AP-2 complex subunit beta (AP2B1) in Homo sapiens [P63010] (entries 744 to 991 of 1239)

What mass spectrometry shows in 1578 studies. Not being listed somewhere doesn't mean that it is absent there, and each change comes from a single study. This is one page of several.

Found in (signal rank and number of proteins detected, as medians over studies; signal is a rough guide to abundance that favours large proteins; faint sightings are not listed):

- tumor-associated macrophages: #1200 of 4700 (2 studies, 1100 to 1400)
- SK-MEL-239 cells: #1200 of 4700 (1 study)
- PEO1 cells: #1400 of 6300 (1 study)
- pluripotent stem cells: #1400 of 5600 (1 study)
- T2 cells: #1200 of 4700 (1 study)
- jejunal enterocytes: #1400 of 6200 (1 study)
- iPSC-derived macrophages: #1200 of 4500 (4 studies, 360 to 1500)
- HD-MB03 cells: #1200 of 4300 (2 studies, 710 to 1700)
- gastric tumor tissue immune cells: #740 of 1600 (1 study)
- bone marrow: #1100 of 3800 (2 studies, 1000 to 1300)
- jejunal enteroids: #1500 of 6700 (1 study)
- NCI-H292 cells: #830 of 2000 (1 study)
- drain fluid: #710 of 1500 (1 study)
- myocardium: #990 of 2800 (1 study)
- chronic lymphocytic leukemia cells: #1200 of 3800 (3 studies, 680 to 2000)
- hepatocyte spheroids: #1100 of 3200 (3 studies, 820 to 1300)
- endometrial organoids: #610 of 1100 (1 study)
- PLB-985 cells: #1500 of 5900 (1 study)
- HGEK-16 gingival keratinocytes (Homo sapiens with Aggregatibacter actinomycetemcomitans): #1100 of 3300 (1 study)
- HGEK-16 gingival keratinocytes: #1100 of 3100 (1 study)
- OMM2.3 cells: #1100 of 3300 (1 study)
- anus: #980 of 2600 (1 study)
- esophagus: #1500 of 5800 (3 studies, 270 to 1700)
- infrarenal aorta: #940 of 2300 (1 study)
- exocrine pancreas: #1500 of 5800 (2 studies, 1400 to 1500)
- mobilized peripheral blood CD34+ cells: #1800 of 8300 (1 study)
- femoral artery: #1200 of 3600 (1 study)
- leukemic stem/progenitor cells: #1700 of 7800 (1 study)
- VL-17A cells: #1500 of 6100 (1 study)
- skin dermal-epidermal junction: #600 of 920 (1 study)
- BPH1 cells: #780 of 1600 (1 study)
- UMRC-2 cells: #980 of 2400 (1 study)
- HGEK-16 gingival keratinocytes (Homo sapiens with Aggregatibacter aphrophilus with Aggregatibacter actinomycetemcomitans): #1100 of 3300 (1 study)
- SNU-475 cells: #640 of 1000 (1 study)
- cardiac microtissue: #1200 of 3300 (1 study)
- HGEK-16 gingival keratinocytes (Homo sapiens with Aggregatibacter aphrophilus): #1200 of 3300 (1 study)
- honeycomb cyst airway: #1200 of 3500 (1 study)
- gastric tumor stroma: #790 of 1500 (1 study)
- jejunal mucosa: #1600 of 6400 (1 study)
- NCI-H2030 cells: #1600 of 6500 (2 studies, 550 to 2700)
- sural nerve: #620 of 920 (1 study)
- ileum: #1200 of 3500 (1 study)
- urothelial tumoroids: #1300 of 3800 (1 study)
- JeKo-1 cells: #1500 of 5500 (1 study)
- semen: #860 of 1800 (1 study)
- Huh-7 Lunet cells: #1100 of 2700 (1 study)
- amniotic fluid cells: #960 of 2200 (2 studies, 950 to 970)
- Burkitt lymphoma tumor: #1400 of 4900 (1 study)
- NBL-S cells: #1300 of 3900 (1 study)
- bone marrow leukemic blasts: #960 of 2200 (1 study)
- appendix: #920 of 2000 (1 study)
- sweat: #630 of 920 (2 studies, 620 to 640)
- iPSC-derived microglia: #1700 of 6500 (3 studies, 490 to 1900)
- neurons: #1600 of 5800 (1 study)
- double-positive cells: #1600 of 5800 (1 study)
- MD55A3 cells: #1800 of 7700 (1 study)
- IMR-32 cells: #1200 of 3200 (1 study)
- bile: #950 of 2000 (2 studies, 860 to 1000)
- SCC-25 cells: #1200 of 3300 (1 study)
- mural thrombus: #880 of 1700 (1 study)
- telencephalic organoids: #1600 of 5900 (1 study)
- thyroid: #930 of 1900 (2 studies, 540 to 1300)
- THP-1 cells (Homo sapiens with Mycobacterium marinum): #1200 of 3100 (1 study)
- heart: #1400 of 4200 (3 studies, 1000 to 1400)
- seminal vesicle: #910 of 1800 (1 study)
- right atrial appendage: #1400 of 3900 (1 study)
- LN-18 cells: #1000 of 2300 (1 study)
- urothelial tumor cells: #1300 of 3700 (1 study)
- intestine: #1100 of 2400 (2 studies, 800 to 1300)
- oral squamous cell carcinoma: #1500 of 4600 (1 study)
- naive B cells: #1300 of 3300 (2 studies, 880 to 1600)
- aortic smooth muscle cells: #1600 of 5300 (1 study)
- trigeminal ganglion: #1100 of 2300 (1 study)
- NLF cells: #1300 of 3600 (1 study)
- bone marrow plasma cells: #1600 of 4900 (2 studies, 1100 to 2100)
- LNCaP-abl cells: #980 of 1900 (1 study)
- microglia: #1900 of 7200 (1 study)
- ACH-3P cells: #1200 of 2600 (1 study)
- intervertebral disc: #860 of 1400 (1 study)
- epithelium overlying fibroblastic foci: #1200 of 2500 (1 study)
- stem cell-derived islets: #1700 of 4700 (1 study)
- monocyte-derived dendritic cells: #1100 of 2100 (1 study)
- epidermis of skin equivalent: #1500 of 3700 (1 study)
- pancreatic cancer cell lines: #1400 of 3500 (1 study)
- air-liquid interface bronchial epithelial cultures (Homo sapiens with Rhinovirus C): #1100 of 1900 (1 study)
- lymph node: #1100 of 2000 (1 study)
- lung adenocarcinoma cells: #2100 of 7100 (2 studies, 700 to 3500)
- tubulointerstitium: #890 of 1300 (1 study)
- NCI-H1975 cells: #1800 of 5500 (2 studies, 360 to 3300)
- pancreatic stroma: #1100 of 2000 (1 study)
- thrombus: #1100 of 1800 (2 studies, 640 to 1500)
- lung airway cells: #980 of 1500 (1 study)
- HCT-15 cells: #2000 of 5900 (2 studies, 920 to 3000)
- tear fluid: #1400 of 3100 (4 studies, 1100 to 1800)
- skeletal muscle fibers: #1300 of 2400 (3 studies, 810 to 1900)
- interventricular septum: #1900 of 5400 (1 study)
- HSC-6 cells: #1500 of 3200 (1 study)
- SiHa cells (Homo sapiens with Human papillomavirus type 16): #1700 of 3900 (1 study)
- soleus muscle: #1800 of 4700 (2 studies, 1700 to 2000)
- skin organoid epidermis: #2300 of 7100 (1 study)
- left ventricle myocardium: #1400 of 2700 (2 studies, 1300 to 1500)
- BxPC-3 cells: #1600 of 3300 (3 studies, 700 to 1600)
- exocrine pancreas parenchyma: #1400 of 2500 (1 study)
- skeletal muscle: #1600 of 3100 (8 studies, middle half 1500 to 1900)
- epidermis: #1500 of 2600 (1 study)
- stratum corneum: #1800 of 3500 (1 study)
- skull: #1700 of 3300 (1 study)
- tonsil: #1800 of 3600 (2 studies, 1400 to 2300)
- small airway: #1600 of 2600 (1 study)
- BeWo b30 cells: #1900 of 4000 (1 study)
- RC-K8 cells: #2700 of 7800 (1 study)
- tumor interstitial fluid: #1500 of 2200 (1 study)
- intracellular in epithelial cells (Pseudomonas aeruginosa with Homo sapiens): #2000 of 4200 (1 study)
- HEK293A cells: #2100 of 4400 (1 study)
- right ventricle myocardium: #1700 of 2600 (1 study)
- CHME3 cells: #2000 of 3800 (1 study)
- OCI cells: #2000 of 2900 (1 study)
- BLM cells: #3300 of 7700 (1 study)
- SK-MEL-147 cells: #3600 of 8000 (1 study)
- SK-MEL-2 cells: #3800 of 8000 (1 study)
- LPS141 cells: #4100 of 8200 (1 study)

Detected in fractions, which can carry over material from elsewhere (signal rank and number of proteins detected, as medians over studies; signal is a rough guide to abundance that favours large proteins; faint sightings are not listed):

- fetal cortex cerebroids, insoluble extracellular matrix fraction: #23 of 2500 (1 study)
- cerebral cortex, synaptoneurosomes: #55 of 5400 (1 study)
- angular gyrus, Sarkosyl-soluble fraction: #51 of 4000 (1 study)
- A549 cells, early endosomes (Homo sapiens with Influenza A virus): #75 of 7400 (1 study)
- PC-3 cells, membranes: #74 of 4600 (1 study)
- fibroblasts, organelles (Homo sapiens with Murine respirovirus): #100 of 6700 (1 study)
- fibroblasts, organelles: #110 of 6700 (1 study)
- frontal cortex, high-speed pellet: #47 of 1100 (1 study)
- ARPE-19 cells, early endosomes: #73 of 2600 (1 study)
- cerebral cortex, microvessels: #120 of 6100 (1 study)
- SW1353 cells, ribosomes: #32 of 360 (1 study)
- BJ fibroblasts, protein aggregates: #75 of 1500 (1 study)
- white matter, extracellular vesicles: #120 of 3500 (1 study)
- MDA-MB-231 cells, sheddome supernatant: #98 of 2100 (1 study)
- iPSC-derived cortical neurons, insoluble fraction: #130 of 3200 (1 study)
- spinal cord, synaptoneurosomes: #170 of 5500 (1 study)
- PNT2 cells, membranes: #130 of 3000 (1 study)
- cerebral cortex, sarkosyl-insoluble fraction: #110 of 1800 (1 study)
- DiFi cells, extracellular nanoparticles: #100 of 1300 (1 study)
- HEK293T cells, lysosomes: #150 of 2700 (1 study)
- A549 cells, late endosomes (Homo sapiens with Influenza A virus): #240 of 7200 (1 study)
- SK-BR-3 cells, membranes: #140 of 2500 (1 study)
- IMR-90 cells, insoluble fraction: #250 of 7300 (1 study)
- foreskin fibroblasts, nucleus: #200 of 4500 (1 study)
- frontal cortex, aggregate-depleted supernatant: #120 of 1500 (1 study)
- retinal pigment epithelium, mitochondria-enriched fraction: #190 of 4100 (1 study)
- glioblastoma cells, mitochondria-associated membranes: #260 of 7500 (1 study)
- Huh7 cells, culture medium: #120 of 1400 (1 study)
- SH-SY5Y cells, mitochondria: #170 of 3000 (1 study)
- fibroblasts, nucleus: #250 of 6600 (1 study)
- fibroblasts, nucleus (Homo sapiens with Murine respirovirus): #250 of 6600 (1 study)
- HIPEC cells, extracellular vesicles: #150 of 2200 (1 study)
- MCF-12F cells, mitochondria: #150 of 2100 (1 study)
- brain, extracellular vesicles: #160 of 2400 (2 studies, 110 to 210)
- adipocytes, mitochondria: #150 of 2000 (1 study)
- fetal cortex cerebroids, soluble ECM fraction: #170 of 2800 (1 study)
- naive pluripotent stem cells, chromatin: #260 of 5600 (1 study)
- MIA PaCa-2 cells, membranes: #160 of 2300 (1 study)
- HCT116 cells, membranes: #210 of 3800 (1 study)
- substantia nigra pars compacta, neuromelanin granules: #120 of 1200 (1 study)
- HIPEC cells, extracellular vesicles (Homo sapiens with Human betaherpesvirus 5): #170 of 2300 (1 study)
- red blood cells, membranes: #120 of 1100 (1 study)
- engineered vascular tissue, ECM-enriched extract (guanidine): #340 of 7800 (1 study)
- trophectoderm stem cells, nanovesicles: #170 of 2100 (1 study)
- COLO 205 cells, extracellular vesicles: #180 of 2100 (1 study)
- brain microvessels, microvessels: #160 of 1600 (1 study)
- NB-EBC1 cells, plasma membrane: #290 of 5000 (1 study)
- BEAS-2B cells, nucleus: #250 of 3600 (1 study)
- brain, total lysate: #140 of 1100 (1 study)
- virions (Human betaherpesvirus 5 with Homo sapiens): #200 of 2300 (2 studies, 190 to 220)
- U2OS cells, mitochondria: #200 of 2100 (1 study)
- liver, microsomes: #260 of 3800 (1 study)
- HUVEC, culture medium: #240 of 3100 (1 study)
- U2OS cells, microtubule-enriched residue: #230 of 2800 (1 study)
- MDA-MB-231 cells, exosomes: #100 of 530 (1 study)
- MDA-MB-231 cells, mitochondria: #200 of 2100 (1 study)
- engineered vascular tissue, soluble extract: #400 of 8100 (1 study)
- HCT116 cells, extracellular vesicles: #190 of 1800 (1 study)
- prefrontal cortex, large extracellular vesicles: #150 of 1100 (1 study)
- HT-1197 cells, amyloid fraction: #180 of 1500 (1 study)
- ARPE-19 cells, late endosomes: #230 of 2400 (1 study)
- Caco-2 cells, extracellular vesicles: #200 of 1700 (1 study)
- K562 cells, lysosomes: #300 of 3700 (1 study)
- parietal cortex, extracellular matrix: #120 of 590 (1 study)
- Caco-2 cells, membranes: #260 of 2600 (1 study)
- LNCaP cells, extracellular vesicles: #320 of 3800 (1 study)
- HEK293T cells, microsomes: #410 of 6400 (1 study)
- NLF cells, plasma membrane: #340 of 4300 (1 study)
- fibroblasts, mitochondria: #250 of 2300 (1 study)
- brain, sarkosyl-insoluble fraction: #260 of 2500 (1 study)
- NBL-S cells, plasma membrane: #370 of 4800 (1 study)
- HepG2 cells, mitochondria: #220 of 1700 (1 study)
- trophectoderm stem cells, extracellular vesicles: #260 of 2300 (1 study)
- HBEC34-KT cells, culture medium: #380 of 5000 (1 study)
- MOLM-14 cells, extracellular vesicles: #290 of 2800 (1 study)
- MCF7 cells, membrane and organelle fraction: #240 of 1800 (1 study)
- IGR37 cells, insoluble secretome fraction: #120 of 420 (1 study)
- substantia nigra, synaptosomes: #180 of 1100 (1 study)
- LoVo cells, extracellular vesicles: #260 of 2000 (1 study)
- MCF-7 cells, extracellular vesicles: #290 of 2300 (2 studies, 220 to 360)
- HPDE cells, culture medium: #270 of 2000 (1 study)
- H1703 cells, culture medium: #200 of 1100 (1 study)
- KM12L4a cells, culture medium: #330 of 2700 (1 study)
- H3255 cells, culture medium: #180 of 840 (1 study)
- LS1034 cells, culture medium: #470 of 5700 (1 study)
- HT-29 cells, extracellular vesicles: #300 of 2300 (1 study)
- glioblastoma cells, culture medium: #310 of 2300 (2 studies, 300 to 310)
- iPSC-derived astrocytes, culture medium: #360 of 3100 (1 study)
- MIA PaCa-2 cells, culture medium: #320 of 2600 (2 studies, 260 to 390)
- prefrontal cortex, small extracellular vesicles: #140 of 510 (1 study)
- plasma cells, cell surface: #380 of 3500 (1 study)
- MDA-MB-231 cells, culture medium: #350 of 2800 (2 studies, 230 to 470)
- iPSC-derived astrocytes, extracellular vesicles: #400 of 3600 (1 study)
- SK-N-BE(2)-C cells, plasma membrane: #460 of 4900 (1 study)
- K562 cells, mitochondria insoluble fraction: #340 of 2700 (1 study)
- Ewing sarcoma xenograft tumors, plasma membrane (Homo sapiens with Mus musculus): #290 of 1800 (1 study)
- pancreatic cancer cell lines, nucleus: #350 of 2800 (1 study)
- PC-3 cells, extracellular vesicles: #320 of 2300 (2 studies, 240 to 400)
- fibroblasts, cytosol: #530 of 6100 (1 study)
- HCT116 cells, culture medium: #340 of 2400 (2 studies, 270 to 400)
- glomerulus, cellular fraction: #330 of 2300 (1 study)
- OVCAR-8 cells, cell surface: #250 of 1300 (1 study)
- frontal cortex, extracellular matrix: #210 of 900 (1 study)
- kidney organoids, cellular fraction: #460 of 4100 (1 study)
- foreskin fibroblasts, cytoplasm: #540 of 5900 (1 study)
- leukocyte- and platelet-rich fibrin, culture medium: #210 of 900 (1 study)
- iPSC-derived astrocytes, extracellular vesicles (Homo sapiens with JC polyomavirus): #430 of 3600 (1 study)
- K562 cells, extracellular vesicles: #300 of 1700 (2 studies, 250 to 350)
- trophectoderm stem cells, cell surface: #230 of 1000 (1 study)
- LoVo cells, culture medium: #330 of 2100 (1 study)
- keratinocytes, integrin adhesion complexes: #280 of 1500 (1 study)
- fetal cortex cerebroids, cellular CHAPS-soluble fraction: #380 of 2700 (1 study)
- fibroblasts, cytosol (Homo sapiens with Murine respirovirus): #560 of 5900 (1 study)
- IMR-5 cells, plasma membrane: #490 of 4500 (1 study)
- pancreatic stellate cells, culture medium: #330 of 2100 (1 study)
- HEK293F cells, cytoplasm: #550 of 5700 (1 study)
- Brodmann area 39 cortex, sarkosyl-insoluble fraction: #260 of 1200 (1 study)
- breast fibroblasts, extracellular vesicles: #250 of 1100 (1 study)
- PANC-1 cells, culture medium: #350 of 2200 (2 studies, 330 to 360)
- MEG-01 cells, secretome: #360 of 2300 (1 study)
- kidney tubulointerstitium, extracellular matrix-enriched fraction: #290 of 1500 (1 study)
- brain, extracellular matrix: #260 of 1200 (1 study)
- retina, extracellular vesicles: #270 of 1300 (1 study)
- aorta, anion exchange early peak: #260 of 1200 (1 study)
- HEK293 cells, mitochondria: #440 of 3400 (5 studies, 230 to 1800)
- brain white matter, myelin: #510 of 4600 (1 study)
- IMR-90 cells, lysosomes: #280 of 1300 (1 study)